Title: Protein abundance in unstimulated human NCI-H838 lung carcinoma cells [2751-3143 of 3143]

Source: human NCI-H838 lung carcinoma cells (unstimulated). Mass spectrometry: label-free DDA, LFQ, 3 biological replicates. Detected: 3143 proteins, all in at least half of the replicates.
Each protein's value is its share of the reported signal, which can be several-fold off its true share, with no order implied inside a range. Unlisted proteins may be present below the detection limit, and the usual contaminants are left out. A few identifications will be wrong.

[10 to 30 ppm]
* ABCB7
* ACSF3
* ADD2
* AK3
* ATF1
* ATG2A
* ATXN3
* BRAT1
* CBR4
* CDK7
* CSK
* EFL1
* EGFR
* FNBP1
* FSTL1
* GALC
* GALK2
* GPKOW
* IGSF3
* IMPDH1
* IPO11
* ITSN2
* KRR1
* LEMD3
* LNPK
* NELFB
* NUDT9
* PALS1
* PBDC1
* PEF1
* PHF6
* PLD1
* PPCS
* PRKAB1
* PTDSS1
* SARM1
* SLC25A4
* SLC7A6
* SMCHD1
* SMPD4
* STK3
* SUPV3L1
* SYAP1
* TBC1D4
* TFCP2
* TOM1L2
* TRADD
* TRIO
* TSG101
* VAMP3
* VPS33A
* YES1

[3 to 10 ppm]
* AAGAB
* AAK1
* AAMP
* AAR2
* AARS2
* ABCC2
* ABRAXAS2
* ACADS
* ACBD5
* ACSS2
* ACYP1
* ADAM10
* ADAM17
* AFAP1
* AFG2B
* AGO2
* AIDA
* AKR1C2
* ALDH4A1
* ALDH5A1
* ANAPC1
* APIP
* APOBEC3C
* APOL2
* APPL2
* ARAP1
* ARHGAP4
* ARIH2
* ARMC1
* ARPC5L
* ASH2L
* ATG5
* ATL1
* B4GALT1
* BAZ1B
* BCL10
* BRD4
* C11orf68
* C5orf22
* CAMK2G
* CBL
* CCDC9
* CCNT1
* CDC123
* CDK12
* CDK5RAP3
* CDS2
* CHAMP1
* CHMP7
* CLTB
* CNTNAP1
* COG4
* COG5
* COMMD2
* CUL4A
* CWC15
* CYB5R2
* CYBA
* DCAF6
* DCUN1D5
* DDX24
* DDX28
* DDX55
* DGKZ
* DHRS1
* DHX38
* DIABLO
* DIP2B
* DNAJB12
* DNAJC1
* DNAJC16
* DOCK5
* DPH2
* DTD1
* DUS2
* ELP2
* ELP3
* EMC10
* EML3
* EPS8L2
* ERAP1
* ESF1
* EXOC5
* EXOC7
* EXOSC1
* F11R
* FADD
* FAF1
* FAM98A
* FBN1
* FBXO22
* FBXO30
* FCHO2
* FDX1
* FIS1
* FKBP5
* FMNL2/FMNL3
* FN3KRP
* FNDC3A
* FSD1
* GCAT
* GDAP1
* GEMIN7
* GIPC3
* GLRX
* GLYR1
* GNAQ
* GPAT4
* GPRC5A
* GSDMD
* GSK3A
* GTF2E2
* GTF2H1
* GTPBP1
* HAX1
* HCCS
* HMCES
* HMG20A
* HMGCS1
* HNMT
* HOOK3
* HPF1
* HPS5
* HSPA13
* HSPG2
* HTATSF1
* HTRA2
* IFRD1
* IMP4
* INTS11
* INTS5
* INTS9
* ITPK1
* ITPRID2
* KIAA2013
* KIDINS220
* KIF1B
* KIF2A
* KLC4
* L2HGDH
* LAMTOR2
* LCP1
* LLGL1
* LPCAT1
* LPGAT1
* LRRC8D
* LSM1
* MAEA
* MAGED1
* MAK16
* MAP3K7
* MAP7D1
* MAPRE2
* MARCHF5
* MARCKS
* MARS2
* MATN2
* MDN1
* MED1
* MED24
* METTL1
* METTL3
* MLST8
* MNAT1
* MOCOS
* MRC2
* MRM1
* MRPL13
* MRPL27
* MRPL30
* MRPL46
* MRPL53
* MRPS16
* MSH3
* MTMR14
* MTR
* MYO9B
* NAA40
* NAGLU
* NBAS
* NBN
* NCBP3
* NCDN
* NDRG2
* NENF
* NF1
* NFIC
* NFKBIB
* NOL10
* NOTCH2
* NOTCH3
* NSRP1
* OBSL1
* ORC2
* ORC4
* ORC5
* OSBPL1A
* OSBPL2
* OTUD6B
* PAK1IP1
* PAK4
* PARP14
* PATL1
* PCID2
* PFDN1
* PFDN5
* PGGT1B
* PGM2L1
* PHKB
* PI4K2A
* PITPNM1
* PNO1
* POGZ
* PPP1R18
* PPP2R1B
* PPT2
* PRMT3
* PRORP
* PSME3IP1
* PTBP2
* PTPN2
* QRSL1
* RAB2B
* RANBP6
* RANBP9
* RARS2
* RBBP5
* RBBP6
* RBM22
* RBM28
* RELCH
* REPS1
* RETREG3
* RFC1
* RIF1
* RIPK1
* RNASEL
* RNF25
* RNF31
* ROCK1
* RRM2B
* RRP1B
* RRP8
* RTF1
* RTRAF
* S100A13
* S100A16
* SAMD4B
* SCD5
* SCFD2
* SCLY
* SCRN3
* SEC24B
* SELENOI
* SGSH
* SLAIN2
* SLFN5
* SMYD5
* SNUPN
* SNX17
* SNX4
* SPATS2
* SPECC1
* SPRYD7
* SRPK2
* STK39
* STRIP1
* STRN4
* STX18
* STX6
* SYNM
* TAB1
* TANC1
* TBC1D17
* TFB1M
* THOC1
* THYN1
* TIMMDC1
* TMEM11
* TMEM126A
* TMEM41A
* TMF1
* TMPPE
* TMX2
* TMX4
* TOE1
* TOR1A
* TPD52
* TPM2
* TPMT
* TRIM32
* TRPT1
* TSC22D2
* TSSC4
* TTF2
* UBE2B
* UBE2G1
* UBE2L6
* UBE3A
* UBQLN2
* UBR2
* UBXN6
* UPF2
* USP13
* USP8
* UTP3
* VBP1
* VIRMA
* VPS11
* VPS13C
* VPS26C
* VPS35L
* WASHC3
* WDR46
* ZC3H13
* ZC3H7A
* ZCCHC3
* ZMYND8
* ZNF384/ZNF362
* ZNF598

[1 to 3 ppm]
* ATP13A3
* BAG1
* BCKDHB
* CHUK
* CUX1
* DHX40
* DHX8
* ERCC3
* FBXO6
* GID8
* HEATR6
* HECTD3
* HPS6
* MICAL1
* MRM3
* N4BP1
* NBEAL1
* OTUD7B
* TELO2
* UBR5
* ZNFX1